== Homo sapiens LRIG3 – Leucine-rich repeats and immunoglobulin-like domains protein 3 [Q6UXM1] ==

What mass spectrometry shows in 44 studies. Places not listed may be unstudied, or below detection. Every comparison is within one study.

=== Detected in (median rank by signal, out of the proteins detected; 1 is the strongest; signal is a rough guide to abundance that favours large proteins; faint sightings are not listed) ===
• urine [rank 1100 of 2000 (1 study)]
• iPSC-derived endothelial cells [rank 2400 of 6700 (1 study)]
• D283 Med cells [rank 4400 of 9600 (1 study)]
• N/TERT-1 keratinocytes [rank 3900 of 6900 (1 study)]
• Huh7 cells [rank 4900 of 9800 (3 studies, 3800 to 5600)]
• iPSC-derived cardiomyocytes [rank 5500 of 11000 (1 study)]
• HEK293 cells [rank 4900 of 8000 (2 studies, 4300 to 5500)]
• Calu-3 cells (Homo sapiens with Severe acute respiratory syndrome coronavirus 2) [rank 4900 of 7500 (2 studies, 4500 to 5300)]
• iPSC-derived cardiac cells [rank 4800 of 6800 (1 study)]
• lentoid bodies [rank 5600 of 8700 (1 study)]
• HCT116 cells [rank 6600 of 11000 (1 study)]
• T-REx-293 cells [rank 6100 of 8900 (1 study)]
• 1321N1 cells [rank 7000 of 11000 (1 study)]

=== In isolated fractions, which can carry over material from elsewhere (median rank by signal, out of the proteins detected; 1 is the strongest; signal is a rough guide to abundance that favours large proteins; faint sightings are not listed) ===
• HEK293T cells, extracellular vesicles [rank 490 of 2500 (1 study)]
• HEK293T cells, lysosomes [rank 610 of 2600 (1 study)]
• HEK293T cells, REEP5-positive ER membrane vesicles [rank 1000 of 3700 (1 study)]

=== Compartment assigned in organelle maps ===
• nuclear outer membrane-endoplasmic reticulum membrane network (UniProt gives cell membrane and cytoplasmic vesicle membrane) [HEK293 cells]
• plasma membrane [U2OS cells]

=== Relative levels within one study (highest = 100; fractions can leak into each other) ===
• thyroid cancer cells 100, upper aerodigestive tract cancer cell lines 55, autonomic ganglia cancer cell lines 50, central nervous system cancer cell lines 43, down to pleura cancer cell lines 14
• T47D cells 100, HCC1143 cells 74, MDA-MB-157 cells 64, CAL-51 cells 56, down to BT-20 cells 38
• iPSC-derived endothelial cells 100
• fractions of HEK293T cells: REEP5-positive ER membrane vesicles 100, microsomes 21, whole 9
• fractions of HEK293T cells: SEC61b-positive ER membrane vesicles 100, microsomes 37, whole 18

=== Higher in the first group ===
• Sendai virus infection vs uninfected [subcellular fractions of human fibroblast cells]: 1.6× (n=3)
• Sendai virus (6 h) vs uninfected [human fibroblast cells]: 1.4× (n=2)
• Sendai virus (8 h) vs uninfected [human fibroblast cells]: 1.4× (n=2)
• ferric ammonium citrate vs vehicle [human HEK-293 cells]: 1.6× (n=3)
• 1 mM FAC vs untreated [human Huh7 hepatoma cells]: 1.7× (n=4)
• 10 mM FAC vs untreated [human Huh7 hepatoma cells]: 2.8× (n=4)
• 1 mM FAC with copper vs untreated [human Huh7 hepatoma cells]: 1.8× (n=4)
• 10 mM FAC with copper vs untreated [human Huh7 hepatoma cells]: 2.5× (n=4)
• DMAG-17 (3 days) vs untreated [proliferative early-passage human IMR90 lung fibroblasts]: 1.5× (n=3)
• day 1 vs day 0 of neuronal differentiation [H9 human embryonic stem cells differentiating into induced neurons by NGN2 induction]: 2.1× (n=2)
• day 2 vs day 0 of neuronal differentiation [H9 human embryonic stem cells differentiating into induced neurons by NGN2 induction]: 2× (n=2)
• day 4 vs day 0 of neuronal differentiation [H9 human embryonic stem cells differentiating into induced neurons by NGN2 induction]: 1.8× (n=2)
• day 6 vs day 0 of neuronal differentiation [H9 human embryonic stem cells differentiating into induced neurons by NGN2 induction]: 1.3× (n=2)
• iPSC-derived endothelial cells (day 21) vs undifferentiated iPSCs [human iPSC-derived endothelial cells vs human induced pluripotent stem cells]: quantified only in iEC (n=3)
• day 4 of differentiation vs day 0 iPSCs [human Ff-I01 iPSCs differentiated into hepatocyte-like cells in 2D culture]: 12× (n=2)
• day 7 of differentiation vs day 0 iPSCs [human Ff-I01 iPSCs differentiated into hepatocyte-like cells in 2D culture]: 7.7× (n=3)
• day 9 of differentiation vs day 0 iPSCs [human Ff-I01 iPSCs differentiated into hepatocyte-like cells in 2D culture]: 2.7× (n=3)
• day 11 of differentiation vs day 0 iPSCs [human Ff-I01 iPSCs differentiated into hepatocyte-like cells in 2D culture]: 1.6× (n=3)
• day 13 of differentiation vs day 0 iPSCs [human Ff-I01 iPSCs differentiated into hepatocyte-like cells in 2D culture]: 1.9× (n=3)
• chronic BRAF-inhibitor resistant vs parental, both DMSO-treated [human K029A melanoma cells]: 3.5× (n=3)

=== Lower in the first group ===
• COVID-19 patients vs healthy controls [high-abundance-protein-depleted serum from adult humans]: 6.4× (n=7)
• SARS-CoV-2 infection (24 h) vs mock [human Calu-3 cells]: 1.7× (n=3)
• auxin-induced UPF1 depletion (24 h) vs DMSO [human HCT116 cells with auxin-inducible degron-tagged UPF1]: 1.5× (n=4)
• doxycycline-induced SPG7 E409Q vs uninduced (DMSO) [human HEK cells with inducible His-tagged SPG7]: 1.7× (n=5)
• TSPAN2 overexpression vs CD63 overexpression [extracellular vesicles from human HEK-293T cells]: 2.4× (n=3)
• vaccinia virus 12 h vs 18 h mock [human HFFF-TERT fibroblasts]: 1.7× (n=3)
• vaccinia virus 18 h vs 18 h mock [human HFFF-TERT fibroblasts]: 1.8× (n=3)
• erdafitinib-resistant vs parental [human JMSU1 bladder cancer cells]: 1.5× (n=3)
• large cell neuroendocrine carcinoma vs adenocarcinoma [early-stage non-small cell lung cancer tumours]: 1.4× (n=10)

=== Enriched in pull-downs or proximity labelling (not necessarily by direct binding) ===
• RAF1 catalytic domain-TurboID vs GFP-TurboID, both in full medium [streptavidin pull-downs of biotinylated proteins from human cells with doxycycline-inducible TurboID fusions]: 2.8× (n=3)
• RAF1 catalytic domain-TurboID vs GFP-TurboID, both serum starved for 20 h [streptavidin pull-downs of biotinylated proteins from human cells with doxycycline-inducible TurboID fusions]: 3.1× (n=3)
• miniTurbo-NEDD4-1 proximity labeling vs miniTurbo alone [streptavidin pull-downs of biotinylated proteins from human T-REx Flp-In HEK293 cells expressing Flag-miniTurbo]: 5.1× (n=2)
• Kir2.1 Δ314-315 mutant BioID vs transmembrane control BioID [BirA*-FLAG bait BioID streptavidin pull-downs from human Flp-In T-REx 293 cells]: quantified only in Kir2.1 mutant (n=3)
• TurboID-TMEM192 vs cytosolic TurboID-NES, both after starvation and replenishment [streptavidin pull-downs of biotinylated proteins from human Flp-In T-REx 293 cells expressing TurboID fusions]: 25× (n=3)
• biotinylated glycoproteins vs non-biotinylated background, parental cells [cell surface of human 293T cells]: quantified only in PAR surface (n=4)
• miniTurbo-CSNK1G1 (30 min biotin) vs miniTurbo-V5 alone (60 min biotin) [streptavidin pull-downs from human HEK293T cells]: quantified only in CK1γ1 bait (n=3)
• miniTurbo-CSNK1G3 (30 min biotin) vs miniTurbo-V5 alone (60 min biotin) [streptavidin pull-downs from human HEK293T cells]: quantified only in CK1γ3 bait (n=3)
• TurboID-TMEM120A vs TurboID-NES [streptavidin pull-downs from ER membrane fractions of human HEK293T cells treated with oleic acid]: 4.6× (n=3)
• IFNAR1-TurboID vs Lyn11-GFP-TurboID, both with IFN-α2 for 20 min [streptavidin pull-downs of biotinylated proteins from human MRC-5/hTERT lung fibroblasts expressing TurboID fusions]: 3.8× (n=3)
• TYK2-TurboID vs TurboID-GFP-NES, both with IFN-α2 for 120 min [streptavidin pull-downs of biotinylated proteins from human MRC-5/hTERT lung fibroblasts expressing TurboID fusions]: quantified only in TYK2 120 min (n=3)

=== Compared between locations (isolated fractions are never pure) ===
• microsomes vs cell lysate [human HEK293T cells expressing cleavable epitope-tagged REEP5]: 2.4× higher (n=3)

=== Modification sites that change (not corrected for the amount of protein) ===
• S1079 phosphorylation (Q6UXM1): erdafitinib-resistant vs parental [human JMSU1 bladder cancer cells]: 3.1× lower (n=3)